**POLDIP3 (DNA polymerase delta interacting protein 3), Chlorocebus sabaeus**

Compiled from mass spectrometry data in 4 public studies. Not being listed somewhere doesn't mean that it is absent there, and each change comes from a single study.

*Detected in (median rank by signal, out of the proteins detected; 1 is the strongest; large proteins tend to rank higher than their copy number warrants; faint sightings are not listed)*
- Vero E6 cells [#980 of 5100 (2 studies, 480 to 1500)]
- COS-7 cells [#1300 of 7900 (1 study)]
- Vero E6 cells (Chlorocebus sabaeus with Severe acute respiratory syndrome coronavirus 2) [#980 of 4400 (3 studies, 500 to 1800)]